## Danio rerio A-kinase anchor protein 13 isoform X1 (akap13) [A0A8M3AWE0]

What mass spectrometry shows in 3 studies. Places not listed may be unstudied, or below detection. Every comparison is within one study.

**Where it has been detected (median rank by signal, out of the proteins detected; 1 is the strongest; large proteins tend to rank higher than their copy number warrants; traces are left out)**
• PAC2 cells | #3000 of 6400 (1 study)
• liver | #3400 of 5200 (1 study)
• larval trunk | #3800 of 5700 (1 study)